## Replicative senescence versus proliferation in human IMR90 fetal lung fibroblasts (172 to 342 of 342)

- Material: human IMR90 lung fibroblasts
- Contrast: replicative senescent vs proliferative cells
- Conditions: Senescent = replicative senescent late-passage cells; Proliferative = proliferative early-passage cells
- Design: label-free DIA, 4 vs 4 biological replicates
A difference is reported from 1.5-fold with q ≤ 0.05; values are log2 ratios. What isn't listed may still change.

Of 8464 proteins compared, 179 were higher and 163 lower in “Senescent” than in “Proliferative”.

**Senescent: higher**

| gene name | name | log2 ratio | q |
| --- | --- | --- | --- |
| MMP2 | 72 kDa type IV collagenase | +0.8 | 4e-06 |
| ARHGEF28 | Rho guanine nucleotide exchange factor 28 | +0.8 | 7e-05 |
| ZDHHC3 | Palmitoyltransferase ZDHHC3 | +0.8 | 7e-05 |
| HSPA4L | Heat shock 70 kDa protein 4L | +0.8 | 3e-06 |
| TTC33 | Tetratricopeptide repeat protein 33 | +0.8 | 0.01 |
| PFKFB4 | 6-phosphofructo-2-kinase/fructose-2,6-bisphosphatase 4 | +0.8 | 0.03 |
| MYLK | Myosin light chain kinase, smooth muscle | +0.8 | 3e-06 |
| PARD6G | Partitioning defective 6 homolog gamma | +0.7 | 0.0003 |
| AGRN | Agrin | +0.7 | 2e-06 |
| DIPK1A | Divergent protein kinase domain 1A | +0.7 | 0.01 |
| EFNA5 | Ephrin-A5 | +0.7 | 0.03 |
| CYP27A1 | Sterol 26-hydroxylase, mitochondrial | +0.7 | 0.0001 |
| SNX24 | Sorting nexin-24 | +0.7 | 0.002 |
| CLDN1 | Claudin-1 | +0.7 | 0.008 |
| SLC35D2 | Nucleotide sugar transporter SLC35D2 | +0.7 | 0.001 |
| BRF2 | Transcription factor IIIB 50 kDa subunit | +0.7 | 0.04 |
| CPA4 | Carboxypeptidase A4 | +0.7 | 3e-05 |
| MFGE8 | Lactadherin | +0.7 | 4e-05 |
| PYROXD2 | Pyridine nucleotide-disulfide oxidoreductase domain-containing protein 2 | +0.7 | 0.0004 |
| ZNF773 | Zinc finger protein 773 | +0.7 | 0.02 |
| IGFBP7 | Insulin-like growth factor-binding protein 7 | +0.7 | 7e-05 |
| IDUA | Alpha-L-iduronidase | +0.7 | 6e-05 |
| RGS20 | Regulator of G-protein signaling 20 | +0.7 | 7e-05 |
| FGD4 | FYVE, RhoGEF and PH domain-containing protein 4 | +0.7 | 0.0004 |
| ZMAT3 | Zinc finger matrin-type protein 3 | +0.7 | 0.02 |
| PCOLCE | Procollagen C-endopeptidase enhancer 1 | +0.7 | 5e-05 |
| ELFN2 | Protein phosphatase 1 regulatory subunit 29 | +0.7 | 0.002 |
| MYLK2 | Myosin light chain kinase 2, skeletal/cardiac muscle | +0.7 | 1e-05 |
| CHN1 | N-chimaerin | +0.7 | 0.0007 |
| ESRRA | Steroid hormone receptor ERR1 | +0.7 | 0.003 |
| AFF3 | AF4/FMR2 family member 3 | +0.7 | 0.002 |
| NDUFA4 | Cytochrome c oxidase subunit NDUFA4 | +0.7 | 0.0008 |
| CCBE1 | Collagen and calcium-binding EGF domain-containing protein 1 | +0.7 | 0.0002 |
| COL6A1 | Collagen alpha-1(VI) chain | +0.7 | 1e-05 |
| HNMT | Histamine N-methyltransferase | +0.7 | 0.03 |
| CASS4 | Cas scaffolding protein family member 4 | +0.7 | 0.009 |
| VPS9D1 | VPS9 domain-containing protein 1 | +0.7 | 0.03 |
| DOCK6 | Dedicator of cytokinesis 6 | +0.7 | 0.0001 |
| FDXR | NADPH:adrenodoxin oxidoreductase, mitochondrial | +0.7 | 2e-05 |
| ABCA1 | Phospholipid-transporting ATPase ABCA1 | +0.7 | 9e-05 |
| LMOD1 | Leiomodin-1 | +0.7 | 3e-05 |
| NR3C2 | Mineralocorticoid receptor | +0.7 | 0.003 |
| EMILIN1 | EMILIN-1 | +0.7 | 0.0001 |
| COL5A1 | Collagen alpha-1(V) chain | +0.7 | 3e-05 |
| PDK1 | [Pyruvate dehydrogenase (acetyl-transferring)] kinase isozyme 1, mitochondrial | +0.7 | 8e-06 |
| BNIP3 | BCL2/adenovirus E1B 19 kDa protein-interacting protein 3 | +0.7 | 0.0001 |
| NTHL1 | Endonuclease III-like protein 1 | +0.7 | 0.03 |
| ITGA4 | Integrin alpha-4 | +0.7 | 9e-06 |
| COL1A2 | Collagen alpha-2(I) chain | +0.7 | 4e-05 |
| COL1A1 | Collagen alpha-1(I) chain | +0.7 | 0.0001 |
| EDIL3 | EGF-like repeat and discoidin I-like domain-containing protein 3 | +0.7 | 2e-05 |
| RIT1 | GTP-binding protein Rit1 | +0.7 | 0.001 |
| COX7B | Cytochrome c oxidase subunit 7B, mitochondrial | +0.7 | 0.001 |
| FUCA1 | Tissue alpha-L-fucosidase | +0.7 | 0.001 |
| ACOX3 | Peroxisomal acyl-coenzyme A oxidase 3 | +0.7 | 4e-05 |
| NHLRC3 | NHL repeat-containing protein 3 | +0.7 | 0.0009 |
| SELENOM | Selenoprotein M | +0.6 | 0.002 |
| USP53 | Ubiquitin carboxyl-terminal hydrolase 53 | +0.6 | 0.01 |
| STK26 | Serine/threonine-protein kinase 26 | +0.6 | 0.04 |
| IGFBP4 | Insulin-like growth factor-binding protein 4 | +0.6 | 8e-05 |
| PCMTD1 | Protein-L-isoaspartate O-methyltransferase domain-containing protein 1 | +0.6 | 0.005 |
| IGFBP5 | Insulin-like growth factor-binding protein 5 | +0.6 | 0.0008 |
| MFSD6 | Major facilitator superfamily domain-containing protein 6 | +0.6 | 0.03 |
| LUM | Lumican | +0.6 | 0.001 |
| C6orf136 | Uncharacterized protein C6orf136 | +0.6 | 0.01 |
| PAOX | Peroxisomal N(1)-acetyl-spermine/spermidine oxidase | +0.6 | 0.03 |
| RNASET2 | Ribonuclease T2 | +0.6 | 0.003 |
| MRPS18C | Small ribosomal subunit protein bS18m | +0.6 | 0.0004 |
| CHCHD6 | MICOS complex subunit MIC25 | +0.6 | 0.0001 |
| SPON2 | Spondin-2 | +0.6 | 0.0003 |
| CDCP1 | CUB domain-containing protein 1 | +0.6 | 0.003 |
| KCNN2 | Potassium calcium-activated channel subfamily N member 2 | +0.6 | 0.008 |
| COL12A1 | Collagen alpha-1(XII) chain | +0.6 | 3e-05 |
| COL6A2 | Collagen alpha-2(VI) chain | +0.6 | 3e-05 |
| TSPAN10 | Tetraspanin-10 | +0.6 | 0.002 |
| SPATA20 | Spermatogenesis-associated protein 20 | +0.6 | 0.0001 |
| SGIP1 | SH3-containing GRB2-like protein 3-interacting protein 1 | +0.6 | 0.01 |
| PGM5 | Phosphoglucomutase-like protein 5 | +0.6 | 3e-05 |
| TGFB2 | Transforming growth factor beta-2 proprotein | +0.6 | 0.008 |
| MYORG | Myogenesis-regulating glycosidase | +0.6 | 0.03 |
| H6PD | GDH/6PGL endoplasmic bifunctional protein | +0.6 | 5e-06 |
| SARDH | Sarcosine dehydrogenase, mitochondrial | +0.6 | 7e-05 |
| CDO1 | Cysteine dioxygenase type 1 | +0.6 | 0.02 |
| CKB | Creatine kinase B-type | +0.6 | 7e-05 |
| FBXO44 | F-box only protein 44 | +0.6 | 0.02 |
| LTBP1 | Latent-transforming growth factor beta-binding protein 1 | +0.6 | 0.0005 |
| LYSMD3 | LysM and putative peptidoglycan-binding domain-containing protein 3 | +0.6 | 0.0007 |
| GPAT3 | Glycerol-3-phosphate acyltransferase 3 | +0.6 | 0.01 |
| COA7 | Cytochrome c oxidase assembly factor 7 | +0.6 | 0.0009 |
| USP35 | Ubiquitin carboxyl-terminal hydrolase 35 | +0.6 | 0.04 |
| ARSA | Arylsulfatase A | +0.6 | 2e-05 |
| SDHC | Succinate dehydrogenase cytochrome b560 subunit, mitochondrial | +0.6 | 0.003 |
| PSD3 | PH and SEC7 domain-containing protein 3 | +0.6 | 0.001 |
| SGSH | N-sulphoglucosamine sulphohydrolase | +0.6 | 9e-06 |
| TNC | Tenascin | +0.6 | 0.0003 |

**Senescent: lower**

| gene | protein | log2 ratio | q |
| --- | --- | --- | --- |
| ACOX2 | Peroxisomal acyl-coenzyme A oxidase 2 | -0.8 | 0.0003 |
| AKR1C3 | Aldo-keto reductase family 1 member C3 | -0.8 | 8e-06 |
| MAB21L1 | Putative nucleotidyltransferase MAB21L1 | -0.8 | 0.001 |
| CDKN3 | Cyclin-dependent kinase inhibitor 3 | -0.8 | 0.009 |
| SKIL | Ski-like protein | -0.8 | 0.002 |
| GAB2 | GRB2-associated-binding protein 2 | -0.8 | 0.04 |
| GSTA4 | Glutathione S-transferase A4 | -0.8 | 0.01 |
| SLC2A12 | Solute carrier family 2, facilitated glucose transporter member 12 | -0.8 | 0.01 |
| HDAC5 | Histone deacetylase 5 | -0.8 | 0.005 |
| PCDHGB5 | Protocadherin gamma-B5 | -0.8 | 0.001 |
| VSIG10 | V-set and immunoglobulin domain-containing protein 10 | -0.8 | 0.005 |
| PTP4A1 | Protein tyrosine phosphatase type IVA 1 | -0.8 | 0.002 |
| RAD51 | DNA repair protein RAD51 homolog 1 | -0.8 | 0.002 |
| SEL1L3 | Protein sel-1 homolog 3 | -0.7 | 0.0006 |
| SUPT7L | STAGA complex 65 subunit gamma | -0.7 | 0.004 |
| CIT | Citron Rho-interacting kinase | -0.7 | 1e-05 |
| AKAP12 | A-kinase anchor protein 12 | -0.7 | 7e-06 |
| GEM | GTP-binding protein GEM | -0.7 | 4e-05 |
| DGKD | Diacylglycerol kinase delta | -0.7 | 0.04 |
| ETS1 | Protein C-ets-1 | -0.7 | 0.0003 |
| CDC7 | Cell division cycle 7-related protein kinase | -0.7 | 0.01 |
| SLC7A14 | Solute carrier family 7 member 14 | -0.7 | 0.0001 |
| CNN1 | Calponin-1 | -0.7 | 0.0002 |
| AKR1C2 | Aldo-keto reductase family 1 member C2 | -0.7 | 0.0001 |
| RNFT2 | E3 ubiquitin-protein ligase RNFT2 | -0.7 | 0.05 |
| ZNF503 | Zinc finger protein 503 | -0.7 | 0.008 |
| PKN3 | Serine/threonine-protein kinase N3 | -0.7 | 0.02 |
| COL14A1 | Collagen alpha-1(XIV) chain | -0.7 | 0.02 |
| BRCA1 | Breast cancer type 1 susceptibility protein | -0.7 | 0.003 |
| SLC12A7 | Solute carrier family 12 member 7 | -0.7 | 0.0003 |
| SKA2 | Spindle and kinetochore-associated protein 2 | -0.7 | 0.008 |
| FOXD1 | Forkhead box protein D1 | -0.7 | 0.0002 |
| ADGRG1 | Adhesion G-protein coupled receptor G1 | -0.7 | 0.01 |
| THBS3 | Thrombospondin-3 | -0.7 | 0.01 |
| SULF1 | Extracellular sulfatase Sulf-1 | -0.7 | 0.02 |
| SSBP4 | Single-stranded DNA-binding protein 4 | -0.7 | 0.002 |
| TLE3 | Transducin-like enhancer protein 3 | -0.7 | 0.002 |
| VWA5A | von Willebrand factor A domain-containing protein 5A | -0.7 | 0.02 |
| CRMP1 | Dihydropyrimidinase-related protein 1 | -0.7 | 3e-05 |
| FAM76A | Protein FAM76A | -0.7 | 0.001 |
| GMNN | Geminin | -0.7 | 0.009 |
| COL13A1 | Collagen alpha-1(XIII) chain | -0.7 | 0.01 |
| H1-0 | Histone H1.0 | -0.7 | 0.0004 |
| SKA1 | SKA complex subunit 1 | -0.6 | 0.0001 |
| SEMA6D | Semaphorin-6D | -0.6 | 0.003 |
| TAGLN3 | Transgelin-3 | -0.6 | 0.001 |
| SDC2 | Syndecan-2 | -0.6 | 0.0003 |
| CLSPN | Claspin | -0.6 | 0.0007 |
| FEM1C | Protein fem-1 homolog C | -0.6 | 0.009 |
| JAG1 | Protein jagged-1 | -0.6 | 0.02 |
| NDFIP1 | NEDD4 family-interacting protein 1 | -0.6 | 0.0008 |
| UBE2C | Ubiquitin-conjugating enzyme E2 C | -0.6 | 0.0001 |
| ICE1 | Little elongation complex subunit 1 | -0.6 | 0.02 |
| TIPIN | TIMELESS-interacting protein | -0.6 | 0.001 |
| ADARB1 | Double-stranded RNA-specific editase 1 | -0.6 | 0.0002 |
| MYPN | Myopalladin | -0.6 | 0.0006 |
| LRRC45 | Leucine-rich repeat-containing protein 45 | -0.6 | 0.05 |
| SGO2 | Shugoshin 2 | -0.6 | 0.0009 |
| ZNF770 | Zinc finger protein 770 | -0.6 | 0.02 |
| FAM162B | Protein FAM162B | -0.6 | 0.003 |
| SPHK1 | Sphingosine kinase 1 | -0.6 | 0.0001 |
| RECQL4 | ATP-dependent DNA helicase Q4 | -0.6 | 0.006 |
| SLC7A2 | Cationic amino acid transporter 2 | -0.6 | 7e-05 |
| DAAM1 | Disheveled-associated activator of morphogenesis 1 | -0.6 | 0.008 |
| C1orf43 | Protein C1orf43 | -0.6 | 0.01 |
| ZBTB9 | Zinc finger and BTB domain-containing protein 9 | -0.6 | 0.01 |
| RAD51AP1 | RAD51-associated protein 1 | -0.6 | 0.005 |
| CENPL | Centromere protein L | -0.6 | 0.01 |
| TXNDC16 | Thioredoxin domain-containing protein 16 | -0.6 | 0.004 |
| RNF138 | E3 ubiquitin-protein ligase RNF138 | -0.6 | 0.03 |
| DALRD3 | DALR anticodon-binding domain-containing protein 3 | -0.6 | 0.01 |
| CENPM | Centromere protein M | -0.6 | 0.0002 |
| ORC6 | Origin recognition complex subunit 6 | -0.6 | 0.002 |
| CKS1B | Cyclin-dependent kinases regulatory subunit 1 | -0.6 | 0.0005 |
| BDKRB1 | B1 bradykinin receptor | -0.6 | 0.0002 |
| MCM10 | Protein MCM10 homolog | -0.6 | 0.01 |